# Glutathione peroxidase 7 (GPX7), Homo sapiens (entries 1 to 174 of 348)

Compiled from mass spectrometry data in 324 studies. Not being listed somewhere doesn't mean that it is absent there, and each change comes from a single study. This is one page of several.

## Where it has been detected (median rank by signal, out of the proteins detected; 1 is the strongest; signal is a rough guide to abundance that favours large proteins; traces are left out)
* melanoma  #530 of 7300 (1 study)
* iPSC-derived endothelial cells  #520 of 6700 (1 study)
* teratoma  #560 of 3400 (1 study)
* RMG-1 cells  #510 of 2500 (1 study)
* Ewing sarcoma cells  #980 of 7300 (1 study)
* lentoid bodies  #1200 of 8700 (1 study)
* cardiac organoids  #1000 of 5200 (2 studies, 570 to 1500)
* stem cell-derived islets  #1000 of 4700 (1 study)
* Merkel cell carcinoma xenograft tumor (Homo sapiens with Mus musculus)  #1500 of 11000 (1 study)
* IMR-32 cells  #850 of 3200 (1 study)
* ME-1 cells  #1200 of 5800 (1 study)
* stem cell-derived cardiomyocyte aggregates  #990 of 4000 (1 study)
* cultured adipocytes  #1300 of 6000 (1 study)
* iPSC-derived midbrain dopaminergic neurons  #1400 of 6800 (2 studies, 990 to 1900)
* KG-1a cells  #1400 of 6000 (1 study)
* KYSE-270 cells  #1600 of 8300 (1 study)
* NCH82 cells  #950 of 2600 (1 study)
* fibroblasts (Homo sapiens with Human betaherpesvirus 5)  #1600 of 6900 (1 study)
* T-ALL cells  #1700 of 7500 (1 study)
* HFF-1 cells (Homo sapiens with Monkeypox virus)  #1100 of 3000 (1 study)
* dermal fibroblasts  #1400 of 5300 (8 studies, middle half 1100 to 1900)
* bone marrow mesenchymal stem cells  #1400 of 5500 (2 studies, 1200 to 1700)
* OCI-AML5 cells  #1500 of 5900 (1 study)
* Mast97 cells  #1900 of 8700 (1 study)
* HEL92.1.7 cells  #1500 of 5800 (1 study)
* astrocytes (Homo sapiens with Human immunodeficiency virus 1 with Severe acute respiratory syndrome coronavirus 2)  #1500 of 5600 (1 study)
* KG-1 cells  #1600 of 6000 (1 study)
* MO3.13 cells  #930 of 2000 (3 studies, 420 to 1100)
* cardiac fibroblasts  #1300 of 3900 (1 study)
* RH36 cells  #1400 of 4300 (1 study)
* iPSC-derived myoblasts  #1600 of 5700 (1 study)
* MM6 cells  #1600 of 5900 (1 study)
* articular chondrocytes  #1800 of 7200 (1 study)
* astrocytes (Homo sapiens with Severe acute respiratory syndrome coronavirus 2)  #1600 of 5600 (1 study)
* brain organoids (Homo sapiens with Oropouche virus)  #1600 of 5200 (1 study)
* fibroblasts  #1800 of 6800 (5 studies, 1200 to 4000)
* differentiated neural progenitor cells  #1700 of 5900 (1 study)
* Mono-Mac-6 cells  #1700 of 6000 (1 study)
* osteoblasts  #1900 of 7100 (1 study)
* telencephalic organoids  #1700 of 5900 (1 study)
* SU-DIPGXIII cells  #1100 of 2600 (1 study)
* bone marrow mesenchymal stromal cells  #1600 of 4800 (2 studies, 1400 to 1700)
* temporal artery  #1500 of 4200 (1 study)
* MD55A3 cells  #2000 of 7700 (1 study)
* myoblasts  #1200 of 2700 (2 studies)
* myoblasts (Homo sapiens with Zika virus)  #1300 of 3300 (1 study)
* diffuse intrinsic pontine glioma cells  #1200 of 2600 (1 study)
* THP-1 macrophages (Homo sapiens with Vaccinia virus)  #2000 of 7200 (1 study)
* RPMI 8226 cells  #1600 of 4900 (1 study)
* SKM-1 cells  #1800 of 6000 (1 study)
* pelvis bone marrow  #1800 of 5500 (1 study)
* Kasumi-1 cells  #1600 of 4500 (3 studies, 1100 to 1800)
* THP-1 cells  #1900 of 6000 (11 studies, middle half 1400 to 2700)
* RD cells (Homo sapiens with Enterovirus A71)  #1300 of 2600 (1 study)
* amnion  #1100 of 2100 (1 study)
* RS4;11 cells  #1900 of 5800 (1 study)
* mobilized peripheral blood CD34+ cells  #2300 of 8300 (1 study)
* Ishikawa cells  #1800 of 5400 (2 studies, 1000 to 2600)
* neuroblastoma cells  #1500 of 3800 (1 study)
* Huh7 cells (Homo sapiens with Severe acute respiratory syndrome coronavirus 2)  #1600 of 4200 (1 study)
* SK-N-BE(2)-C cells  #1700 of 4700 (1 study)
* glioblastoma primary cells  #1400 of 3200 (1 study)
* LPS141 cells  #2300 of 8200 (1 study)
* SaOS-2 cells  #1900 of 5400 (2 studies, 830 to 2900)
* vertebra bone marrow  #1900 of 5400 (1 study)
* RD cells  #2300 of 7700 (2 studies, 1700 to 2800)
* SET-2 cells  #2000 of 5900 (1 study)
* CD4+ CAR-T cells  #1900 of 5100 (1 study)
* iPSC-derived cardioids  #1800 of 4600 (1 study)
* HFF-1 cells  #1800 of 4700 (4 studies, 1200 to 3400)
* skin fibroblasts  #1700 of 4100 (8 studies, middle half 1300 to 2300)
* bone marrow mesenchymal progenitor cells  #1500 of 3500 (1 study)
* embryoid bodies  #2500 of 9000 (1 study)
* hepatocyte-like cells  #1500 of 3300 (1 study)
* hepatic stellate cells  #2200 of 6400 (1 study)
* iPSC-derived cardiac cells  #2300 of 6800 (1 study)
* head and neck squamous cell carcinoma tumor  #2600 of 9200 (1 study)
* iPSC-derived cardiomyocytes  #2200 of 6100 (6 studies, 1100 to 3600)
* CCRF-CEM cells  #1700 of 3600 (1 study)
* granulosa cells  #1700 of 3400 (1 study)
* SK-N-BE(2) cells (Homo sapiens with Human alphaherpesvirus 3)  #2200 of 5600 (1 study)
* OCI-AML2 cells  #2100 of 5200 (2 studies, 1700 to 2500)
* occipital artery  #1900 of 4200 (1 study)
* NT2-D1 cells  #2000 of 4800 (1 study)
* astrocytes  #2000 of 4800 (2 studies, 1500 to 2500)
* SK-N-BE(2) cells  #2200 of 5600 (1 study)
* HEL cells  #2200 of 5500 (1 study)
* HFF-1 cells (Homo sapiens with Human betaherpesvirus 5)  #2100 of 5100 (1 study)
* skull bone marrow  #2000 of 4300 (1 study)
* pancreatic β-like cell spheroids  #1500 of 2400 (1 study)
* skin tumor  #2400 of 6500 (1 study)
* leukemic stem/progenitor cells  #2700 of 7800 (1 study)
* KBM-7 cells  #2700 of 7500 (1 study)
* hepatic progenitor cells  #1800 of 3400 (1 study)
* Panc-1 cells  #2700 of 7800 (3 studies, 2700 to 4800)
* myotubes  #1500 of 2300 (2 studies, 1300 to 1700)
* mesenchymal stem cells  #2100 of 4800 (4 studies, 1800 to 3000)
* embryonic stem cells  #2900 of 9000 (3 studies, 1900 to 3700)
* pancreatic tumor  #2800 of 8200 (2 studies, 1400 to 4200)
* germinal vesicle oocytes  #2400 of 6000 (1 study)
* Hep3B2.1-7 cells  #2500 of 6600 (1 study)
* iPSC-derived macrophages  #3000 of 9100 (1 study)
* PEO1 cells  #2500 of 6300 (1 study)
* THP-1 macrophages  #2300 of 5500 (6 studies, 1900 to 3200)
* SU.86.86 cells  #2800 of 7900 (1 study)
* Huh7 cells (Homo sapiens with SARS coronavirus)  #2500 of 6500 (1 study)
* Ewing sarcoma xenograft tumors (Homo sapiens with Mus musculus)  #2400 of 5600 (1 study)
* LGG275 astrocytoma cells  #2300 of 5300 (1 study)
* platelets  #2000 of 3800 (2 studies, 1100 to 2800)
* SIG-M5 cells  #2400 of 5800 (1 study)
* placenta barrier model  #2700 of 7000 (1 study)
* kidney organoids  #2000 of 3800 (2 studies, 1700 to 2400)
* hESC-derived organoids  #2800 of 7200 (1 study)
* LOUCY cells  #2000 of 3600 (1 study)
* meibomian gland carcinoma cells  #2100 of 3800 (1 study)
* endothelial colony forming cells  #3100 of 8300 (1 study)
* Huh7 cells (Homo sapiens with MERS coronavirus)  #2800 of 6900 (1 study)
* mesangial cells  #2800 of 6800 (1 study)
* synovial fibroblasts  #2700 of 6000 (1 study)
* MAST109 cells  #3200 of 8700 (1 study)
* OV81.2 cells  #2900 of 7200 (1 study)
* iPSC-derived astrocytes  #2700 of 6100 (2 studies, 2700 to 2800)
* NB4 cells  #2700 of 6000 (1 study)
* dental pulp stem cells  #2300 of 4400 (1 study)
* cerebral organoids  #2900 of 6800 (5 studies, 1300 to 4100)
* PEER cells  #2100 of 3400 (1 study)
* ovarian tumor  #3100 of 7300 (3 studies, 2200 to 3400)
* CD4+ T cells  #3200 of 7700 (2 studies, 2300 to 4100)
* coronary artery smooth muscle cells  #2200 of 3600 (2 studies, 2000 to 2300)
* cartilage chondrocytes  #2000 of 3100 (1 study)
* BE(2)-C cells  #3100 of 7400 (1 study)
* HFFF-TERT fibroblasts (Homo sapiens with Human betaherpesvirus 5)  #3000 of 7000 (2 studies, 2000 to 4100)
* colon  #2500 of 4800 (1 study)
* CD34+ hematopoietic stem/progenitor cells  #3000 of 7000 (1 study)
* SK-N-SH cells (Homo sapiens with Severe acute respiratory syndrome coronavirus 2)  #2500 of 4600 (1 study)
* pleura  #2700 of 5500 (1 study)
* iPSC-derived neural cells  #3300 of 8300 (1 study)
* medulloblastoma  #3200 of 7700 (2 studies, 2600 to 3800)
* SH-SY5Y cells  #3200 of 7500 (12 studies, middle half 2900 to 3400)
* TT cells  #3400 of 8100 (1 study)
* adipose-derived stem cells  #2100 of 3100 (1 study)
* double-positive cells  #2900 of 5800 (1 study)
* osteosarcoma cells  #3200 of 7100 (1 study)
* induced hepatocytes  #2900 of 5900 (1 study)
* COR-L24 cells  #3500 of 8500 (1 study)
* HAP1 cells  #3200 of 7100 (9 studies, middle half 1500 to 3700)
* HFFF-TERT fibroblasts  #3200 of 6900 (2 studies, 3100 to 3200)
* proximal tubular epithelial cells  #3100 of 6400 (1 study)
* colorectal tumor  #3900 of 10000 (1 study)
* CD34+ bone marrow cells  #2500 of 4100 (1 study)
* SK-N-SH cells  #2200 of 3300 (1 study)
* 2-cell embryo  #3000 of 6100 (1 study)
* blastocyst  #3000 of 5800 (1 study)
* DKFZ-BT66 cells  #3000 of 5700 (1 study)
* HFFF-TERT fibroblasts (Homo sapiens with Vaccinia virus)  #3300 of 6900 (2 studies, 3200 to 3400)
* MM.1S cells  #3300 of 6800 (3 studies, 3200 to 4900)
* HPB-ALL cells  #2300 of 3200 (1 study)
* peripheral blood leukemia cells  #2900 of 5500 (1 study)
* stem cell-derived cerebral organoids  #3000 of 5600 (1 study)
* oral squamous cell carcinoma  #2700 of 4600 (1 study)
* neural progenitor cells  #3200 of 6500 (2 studies, 2000 to 4500)
* peripheral blood AML blasts  #3000 of 5500 (1 study)
* KCNR cells  #3800 of 8700 (1 study)
* foreskin fibroblasts  #2800 of 4900 (2 studies, 1200 to 4400)
* Huh7 cells  #3800 of 9000 (4 studies, 3200 to 6000)
* cortical organoids  #2900 of 4800 (1 study)
* MRC-5 cells (Homo sapiens with Simian adenovirus Y25 with Severe acute respiratory syndrome coronavirus 2)  #3200 of 5900 (1 study)
* MRC-5 cells  #3200 of 5900 (1 study)
* GP2d cells  #3300 of 6200 (1 study)
* lung  #4100 of 9800 (2 studies, 3400 to 4800)
* tumor pericytes  #3100 of 5600 (1 study)
* GSC456 glioblastoma stem cells  #3500 of 7000 (1 study)
* induced pluripotent stem cells  #3800 of 7800 (8 studies, middle half 3400 to 4300)
* medulloblastoma tumor  #3900 of 8300 (1 study)